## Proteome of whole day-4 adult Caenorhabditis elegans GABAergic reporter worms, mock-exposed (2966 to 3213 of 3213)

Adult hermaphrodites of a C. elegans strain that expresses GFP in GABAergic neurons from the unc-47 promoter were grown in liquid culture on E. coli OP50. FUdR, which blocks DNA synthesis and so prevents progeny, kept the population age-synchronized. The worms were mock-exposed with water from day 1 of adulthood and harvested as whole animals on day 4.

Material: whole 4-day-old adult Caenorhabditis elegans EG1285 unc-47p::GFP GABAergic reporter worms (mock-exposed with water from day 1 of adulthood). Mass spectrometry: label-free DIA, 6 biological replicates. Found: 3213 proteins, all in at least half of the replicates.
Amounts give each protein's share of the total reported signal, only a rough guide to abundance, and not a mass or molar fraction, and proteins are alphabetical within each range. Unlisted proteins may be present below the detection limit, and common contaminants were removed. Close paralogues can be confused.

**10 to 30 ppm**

| gene | protein name |
| --- | --- |
| C25H3.7 | GST_C_6 domain-containing protein |
| ced-2 | Cell death abnormality protein 2 |
| coa-1 | Cytochrome Oxidase Assembly subunits |
| dpy-28 | Condensin complex subunit 1 |
| exos-1 | Exosome complex component CSL4 homolog |
| F44B9.2 | Uncharacterized protein F44B9.2 |
| gck-3 | Germinal center kinase 3 |
| mex-3 | Muscle EXcess |
| mrpl-39 | Mitochondrial Ribosomal Protein, Large |
| mvb-12 | Multivesicular body subunit 12A |
| panl-3 | PAN2-PAN3 deadenylation complex subunit PAN3 |
| pept-2 | Peptide transporter family 2 |
| phip-1 | Protein HIstidine Phosphatase |
| szy-20 | Suppressor of zyg-1 protein 20 |
| vacl-14 | Protein VAC14 homolog |

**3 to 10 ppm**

| gene | name |
| --- | --- |
| aagr-1 | P-type domain-containing protein |
| acl-7 | Dihydroxyacetone phosphate acyltransferase |
| acs-1 | Fatty Acid CoA Synthetase family |
| adbp-1 | Adr-2-binding protein 1 |
| algn-13 | N-acetylglucosaminyldiphosphodolichol N-acetylglucosaminyltransferase |
| allo-1 | Allophagy receptor allo-1 |
| apg-1 | AP-1 complex subunit gamma |
| aqp-8 | AQuaPorin or aquaglyceroporin related |
| arp-11 | Actin-Related Proteins |
| aspm-1 | Calponin-homology (CH) domain-containing protein |
| atg-16.2 | Autophagic-related protein 16.2 |
| B0252.5 | Uncharacterized protein B0252.5 |
| B0464.9 | Probable protein phosphatase methylesterase 1 |
| B0564.2 | Fe2OG dioxygenase domain-containing protein |
| bcmo-2 | Beta-Carotene 15,15'-MonoOxygenase |
| bgal-1 | Beta-galactosidase |
| blos-1 | Biogenesis of lysosome-related organelles complex 1 subunit 1 |
| btbd-10 | BTB domain-containing protein |
| C08A9.10 | Secreted protein |
| C14B9.8 | Probable phosphorylase b kinase regulatory subunit alpha |
| C26F1.3 | Uncharacterized protein C26F1.3 |
| C27F2.10 | PCI domain-containing protein 2 homolog |
| C33A12.3 | UPF0462 protein C4orf33 homolog |
| C35D10.1 | ER membrane protein complex subunit 7 homolog |
| C35D10.6 | Aldo_ket_red domain-containing protein |
| C36B7.6 | Cleft lip and palate associated transmembrane protein 1 |
| C36C5.5 | DUF19 domain-containing protein |
| C36F7.5 | Uncharacterized protein |
| C43E11.9 | 60S ribosome subunit biogenesis protein NIP7 homolog |
| ccct-1 | Coiled-coil and C2 domain-containing protein 1-like |
| ced-6 | Cell death protein 6 |
| ceh-38 | Homeobox protein ceh-38 |
| CELE_D2030.3 | Fanconi anemia group I protein |
| CELE_D2045.9 | Glycosyltransferase 25 family member |
| CELE_E01G4.6 | DUF725 domain-containing protein |
| CELE_F01F1.2 | COX assembly mitochondrial protein |
| CELE_F07A5.2 | Expressed conserved protein |
| CELE_F13B12.6 | SH2 domain-containing protein |
| CELE_F13G3.6 | Glyco_trans_2-like domain-containing protein |
| CELE_F14B8.5 | Protein kinase domain-containing protein |
| CELE_F17C8.7 | Major sperm protein |
| CELE_F23F1.5 | Snurportin-1 |
| CELE_F35E12.10 | CUB_2 domain-containing protein |
| CELE_F39B2.3 | PKS_ER domain-containing protein |
| CELE_F42G10.1 | Peptidase_M13 domain-containing protein |
| CELE_F45F2.9 | 5'-deoxynucleotidase HDDC2 |
| CELE_F46F11.8 | C2H2-type domain-containing protein |
| CELE_F47B7.2 | Sulfhydryl oxidase |
| CELE_F48C1.11 | Glycine-rich protein |
| CELE_F52B5.2 | Protein kinase domain-containing protein |
| CELE_F56D5.6 | Dentin sialophosphoprotein-like |
| CELE_H03A11.2 | NLPC_P60 domain-containing protein |
| CELE_H35B03.2 | Ribonuclease P protein subunit p30 |
| CELE_K02F6.7 | EF-hand domain-containing protein |
| CELE_M04B2.4 | DAO domain-containing protein |
| CELE_R04D3.3 | Uncharacterized protein |
| CELE_R07E3.1 | Papain family cysteine protease |
| CELE_R102.2 | DUF4440 domain-containing protein |
| CELE_R11D1.10 | FYVE-type domain-containing protein |
| CELE_R12C12.5 | Charged multivesicular body protein 4b |
| CELE_T03D8.6 | Gamma-glutamyltranspeptidase 1 |
| CELE_T04G9.7 | RxLR effector protein |
| CELE_T10H10.2 | Sulfhydryl oxidase |
| CELE_T20D3.14 | CHCH domain-containing protein |
| CELE_T24B8.4 | WH2 domain-containing protein |
| CELE_T26E3.4 | RWD domain-containing protein |
| CELE_T28A11.2 | DUF19 domain-containing protein |
| CELE_W06E11.1 | RNB domain-containing protein |
| CELE_W09G3.7 | Williams-Beuren syndrome chromosomal region 16 protein |
| CELE_Y110A7A.15 | Similarity |
| CELE_Y37E11AM.4 | Ribonuclease P |
| CELE_Y41C4A.9 | U3 small nucleolar RNA-associated protein 25 |
| CELE_Y41D4A.4 | Transmembrane 9 superfamily member |
| CELE_Y47G6A.18 | Golgi phosphoprotein 3-like |
| CELE_Y48E1C.2 | Carnosine N-methyltransferase |
| CELE_Y49F6B.2 | Fcf2 domain-containing protein |
| CELE_Y54E10BR.4 | RNA-binding protein NOB1 |
| CELE_Y57A10A.27 | Armadillo repeat-containing protein 4 |
| CELE_Y65B4A.8 | CTP_transf_like domain-containing protein |
| CELE_Y71H2B.4 | Lipoprotein |
| CELE_ZK1010.2 | DUF155 domain-containing protein |
| CELE_ZK1098.11 | Protein NATD1 |
| CELE_ZK909.6 | Secreted phosphoprotein 24 |
| CELE_ZK973.1 | S1 motif domain-containing protein |
| cest-17 | Carboxylic ester hydrolase |
| clh-1 | Chloride channel protein |
| col-14 | Cuticle collagen 14 |
| col-184 | Col_cuticle_N domain-containing protein |
| ctn-1 | Alpha-catulin |
| cwf-19L2 | CWF19-like protein 2 homolog |
| dhhc-6 | Palmitoyltransferase |
| dhp-2 | Dihydropyrimidinase 2 |
| dnj-20 | DnaJ homolog dnj-20 |
| ech-1.1 | Enoyl-CoA Hydratase |
| edg-1 | Protein edg-1 |
| efhd-1 | EF HanD calcium binding protein |
| egl-3 | Neuroendocrine convertase 2 |
| ego-2 | BRO1 domain-containing protein |
| eif-2Bgamma | Translation initiation factor eIF2B subunit gamma |
| F25B5.6 | Putative folylpolyglutamate synthase |
| F29A7.6 | Protein F29A7.6 |
| F45G2.10 | MIP18 family protein F45G2.10 |
| faah-2 | Amidase domain-containing protein |
| fask-1 | FASt (FAST) Kinase related |
| fbxa-4 | F-box domain-containing protein |
| fce-1 | CAAX prenyl protease 1 homolog |
| feh-1 | Protein Fe65 homolog |
| fipp-1 | Pre-mRNA 3'-end-processing factor FIP1 |
| folt-2 | Folate-like transporter 2 |
| frg-1 | Protein FRG1 homolog |
| fust-1 | FUS/TLS RNA binding protein homolog |
| gcy-28 | Receptor-type guanylate cyclase gcy-28 |
| ges-1 | Gut esterase 1 |
| gex-3 | Membrane-associated protein gex-3 |
| gfi-2 | ANK_REP_REGION domain-containing protein |
| gip-1 | Gamma-tubulin complex component |
| gkow-1 | G-patch domain and KOW motifs-containing protein homolog 1 |
| gob-1 | Trehalose-phosphatase |
| golg-2 | GOLGA2L5 domain-containing protein |
| grd-5 | Ground-like domain-containing protein |
| gst-28 | Glutathione S-Transferase |
| haf-9 | ABC transmembrane type-1 domain-containing protein |
| hbs-1 | Tr-type G domain-containing protein |
| hpl-1 | Chromobox protein homolog hpl-1 |
| inx-15 | Innexin |
| ipla-3 | phospholipase A2 |
| jhdm-1 | JmjC domain-containing histone demethylation protein 1 |
| lact-9 | Beta-lactamase domain-containing protein |
| let-526 | ARID domain-containing protein |
| let-611 | DNA-directed RNA polymerase III subunit RPC3 |
| lex-1 | Tat-binding homolog 7 |
| lpd-2 | LiPid Depleted |
| lsy-27 | Zinc finger protein lsy-27 |
| mans-1 | alpha-1,2-Mannosidase |
| mans-3 | alpha-1,2-Mannosidase |
| mct-3 | MFS domain-containing protein |
| mes-2 | Histone-lysine N-methyltransferase mes-2 |
| mig-15 | Serine/threonine-protein kinase mig-15 |
| mlp-1 | LIM zinc-binding domain-containing protein |
| moc-1 | MoCF_biosynth domain-containing protein |
| mogs-1 | Mannosyl-oligosaccharide glucosidase |
| mppa-1 | Mitochondrial-processing peptidase subunit alpha |
| mrp-3 | ABC transmembrane type-1 domain-containing protein |
| mrp-4 | Multidrug resistance-associated protein 1 |
| mrpl-12 | Mitochondrial Ribosomal Protein, Large |
| mrpl-54 | Mitochondrial Ribosomal Protein, Large |
| mrps-27 | Ig-like domain-containing protein |
| mtm-3 | Phosphatidylinositol-3,5-bisphosphate 3-phosphatase MTMR3 |
| ncam-1 | Immunoglobulin domain-containing protein F02G3.1 |
| ncx-3 | Na/Ca eXchangers |
| nekl-3 | Serine/threonine-protein kinase nekl-3 |
| npl-4.1 | Nuclear protein localization protein 4 homolog 1 |
| npp-3 | Nuclear Pore complex Protein |
| nra-1 | Nicotinic receptor-associated protein 1 |
| nrde-3 | Nuclear RNAi defective-3 protein |
| oig-3 | Ig-like domain-containing protein |
| otub-3 | OTU domain-containing protein |
| pabp-2 | RRM domain-containing protein |
| paxt-1 | Partner of xrn-2 protein 1 |
| pde-6 | Probable 3',5'-cyclic phosphodiesterase pde-6 |
| pes-8 | Patterned Expression Site |
| pid-1 | Protein pid-1 |
| pmp-4 | Peroxisomal Membrane Protein related |
| pqn-39 | Prion-like-(Q/N-rich)-domain-bearing protein |
| psf-3 | DNA replication complex GINS protein PSF3 |
| rmd-1 | Regulator of microtubule dynamics protein 1 |
| rmd-3 | Regulator of Microtubule Dynamics |
| rnh-1.0 | Ribonuclease H1 |
| rpc-1 | DNA-directed RNA polymerase subunit |
| sap-49 | Splicing factor 3B subunit 4 |
| sec-3 | Exocyst complex component 1 |
| selt-1.1 | Thioredoxin reductase-like selenoprotein T homolog selt-1.1 |
| skr-2 | Skp1-related protein |
| smu-1 | Smu-1 suppressor of mec-8 and unc-52 protein |
| sna-1 | Small Nuclear RNA (snRNA) Associated protein |
| snrp-40.1 | WD_REPEATS_REGION domain-containing protein |
| sorb-1 | Sorbin and SH3 domain-containing protein 1 homolog |
| spcs-1 | Signal peptidase complex subunit 1 |
| spr-5 | Lysine-specific histone demethylase 1 |
| suco-1 | SUN domain-containing protein |
| swsn-3 | HMG box domain-containing protein |
| T07F12.1 | Steroid-phosphate phosphatase |
| T24H10.1 | Putative transcription elongation factor S-II |
| T26G10.1 | Putative ATP-dependent RNA helicase T26G10.1 |
| tag-296 | GLTP domain-containing protein |
| tag-343 | RNA polymerase II-associated factor 1 homolog |
| tap-1 | TGF-beta-activated kinase 1 and MAP3K7-binding protein 1 |
| tgs-1 | Trimethylguanosine synthase |
| tmed-3 | GOLD domain-containing protein |
| tmem-24 | TMEM (Human TransMEMbrane protein) homolog |
| tnt-3 | TropoNin T |
| toe-1 | HEAT repeat-containing protein 1 homolog |
| tpan-1 | Tiny PAN-neuronal |
| tre-3 | Trehalase |
| trpp-4 | Trafficking protein particle complex subunit |
| txdc-9 | Thioredoxin domain-containing protein 9 |
| tyms-1 | Thymidylate synthase |
| ubh-3 | Ubiquitin carboxyl-terminal hydrolase |
| ugt-18 | UDP-glucuronosyltransferase |
| ulp-1 | Sentrin-specific protease |
| unc-104 | Kinesin-like protein unc-104 |
| unc-25 | Glutamic acid decarboxylase |
| unc-59 | Septin |
| uso-1 | USO1 (Yeast transport protein) homolog |
| ver-3 | Tyrosine-protein kinase receptor ver-3 |
| W09C3.4 | Probable DNA-directed RNA polymerase III subunit RPC6 |
| zen-4 | Kinesin-like protein |
| zig-6 | Zwei Ig domain protein zig-6 |
| zig-9 | Ig-like domain-containing protein |
| ZK370.4 | Patatin-like phospholipase domain-containing protein ZK370.4 |
| zmp-3 | Matrix metalloproteinase-C |

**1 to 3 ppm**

| symbol | protein |
| --- | --- |
| acs-22 | Fatty Acid CoA Synthetase family |
| B0361.3 | Uncharacterized protein B0361.3 |
| cah-4 | Alpha-carbonic anhydrase domain-containing protein |
| CELE_D1086.7 | CW domain-containing protein |
| CELE_F57B7.2 | SCP domain-containing protein |
| CELE_F58E6.5 | Major sperm protein |
| CELE_Y50D4B.1 | PB1 domain-containing protein |
| ckc-1 | Choline Kinase C |
| clec-66 | C-type LECtin |
| crn-4 | 3'-5' exonuclease crn-4 |
| dars-2 | AA_TRNA_LIGASE_II domain-containing protein |
| F54F2.9 | Uncharacterized protein F54F2.9 |
| glh-3 | ATP-dependent RNA helicase glh-3 |
| grl-16 | Ground-like domain-containing protein |
| isy-1 | Protein isy-1 |
| mob-4 | MOB-like protein phocein |
| nol-6 | Nucleolar protein 6 |
| nrde-1 | Dynein regulatory complex subunit 7 |
| parp-2 | Poly [ADP-ribose] polymerase 2 |
| sec-12 | WD_REPEATS_REGION domain-containing protein |
| vrk-1 | Serine/threonine-protein kinase VRK1 |

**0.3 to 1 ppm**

| gene name | protein |
| --- | --- |
| nep-2 | Neprilysin-2 |